FAF2 Fas associated factor family member 2 in Gallus gallus [F1NUY5]

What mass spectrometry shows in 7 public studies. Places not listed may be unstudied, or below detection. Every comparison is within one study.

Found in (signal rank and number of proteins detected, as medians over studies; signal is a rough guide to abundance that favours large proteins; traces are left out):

midbrain [#550 of 5800 (1 study)]
chondrogenic micromass culture [#1100 of 5900 (1 study)]
DT40 cells [#1800 of 5100 (2 studies, 1400 to 2200)]
liver [#2100 of 5300 (1 study)]
brain [#3300 of 6300 (1 study)]
bursa of Fabricius (Gallus gallus with Reticuloendotheliosis virus) [#3400 of 5600 (1 study)]

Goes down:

day 6 vs day 1 of chondrogenic culture, in chondrogenic micromass cultures from chicken embryonic limb bud chondroprogenitor cells: 1.7-fold (n=3)